# TG 18:1_42:5

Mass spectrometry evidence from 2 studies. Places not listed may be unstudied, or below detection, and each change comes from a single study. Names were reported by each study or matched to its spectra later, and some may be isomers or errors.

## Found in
  liver (Mus musculus) — 1 study
  liver tumor (Mus musculus) — 1 study

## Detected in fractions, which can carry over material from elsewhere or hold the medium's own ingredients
  SH-SY5Y cells, endolysosomes (Homo sapiens) — 1 study

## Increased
  high fat diet vs control diet, both PBS injected [liver of adult male C57BL/6N mice]: 11-fold (n=4)
  tumor vs adjacent liver, high fat diet with diethylnitrosamine [hepatocellular carcinoma tumor tissue of adult male C57BL/6N mice vs liver of adult male C57BL/6N mice]: 3.8-fold (n=4)